Adcy9 (Adenylate cyclase type 9) in Rattus norvegicus

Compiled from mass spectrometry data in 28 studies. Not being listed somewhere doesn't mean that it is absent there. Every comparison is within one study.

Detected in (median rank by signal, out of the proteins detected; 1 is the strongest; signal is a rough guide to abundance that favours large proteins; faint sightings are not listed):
• medial prefrontal cortex: #940 of 4500 (1 study)
• frontal cortex: #1100 of 5800 (2 studies, 800 to 1500)
• nucleus accumbens: #1200 of 5900 (2 studies, 600 to 1800)
• spinal cord: #1500 of 6700 (2 studies, 1300 to 1700)
• hippocampus: #1200 of 4400 (9 studies, middle half 900 to 1500)
• neocortex: #1100 of 3300 (1 study)
• medial amygdala: #1800 of 4500 (1 study)
• cerebellum molecular layer: #2100 of 5100 (1 study)
• cerebral cortex: #2000 of 3900 (1 study)
• brain: #2200 of 3900 (3 studies, 1500 to 2800)
• cerebellar white matter: #2600 of 4900 (1 study)
• INS-1E cells: #6900 of 10000 (1 study)

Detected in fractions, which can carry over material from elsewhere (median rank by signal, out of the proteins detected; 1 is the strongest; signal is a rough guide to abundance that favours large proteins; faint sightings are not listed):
• cortical neurons, cell surface: #51 of 830 (1 study)
• frontal cortex, synaptosomes: #510 of 6700 (1 study)
• L6 myoblasts, membranes: #800 of 6200 (1 study)
• hippocampus, synaptoneurosomes: #930 of 3800 (1 study)

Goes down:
• rat INS-1E insulinoma cells; thapsigargin 200 nM (24 h) vs untreated: 1.3× (n=2)
• membrane-enriched fraction of rat L6 myoblast cell line differentiated into myotubes; 7-day myotubes vs undifferentiated myoblasts: 1.6× (n=3)

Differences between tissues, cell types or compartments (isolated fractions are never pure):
• Rattus norvegicus brain; synaptic vesicle fraction vs synaptosome fraction: 3.5× lower (n=3)

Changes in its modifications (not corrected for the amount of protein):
• S610 phosphorylation (M0R5U4): differentiated rat L6 myotubes; hyperosmotic stress vs untreated: 2.3× higher (n=3)
• S688 phosphorylation (M0R5U4): kidney of Wistar rats; cyclosporine A (3 days) vs saline vehicle: 2.4× higher (n=4)
• S688 phosphorylation (M0R5U4): kidney of Wistar rats; cyclosporine A (3 weeks) vs saline vehicle: 1.7× higher (n=4)
• S688 phosphorylation (M0R5U4): differentiated rat L6 myotubes; thapsigargin vs untreated: 2× lower (n=4)
• S688 phosphorylation (M0R5U4): differentiated rat L6 myotubes; hyperosmotic stress vs untreated: 3.2× lower (n=3)
• S691 phosphorylation (M0R5U4): differentiated rat L6 myotubes; thapsigargin vs untreated: 2× lower (n=4)
• S691 phosphorylation (M0R5U4): differentiated rat L6 myotubes; hyperosmotic stress vs untreated: 3.2× lower (n=3)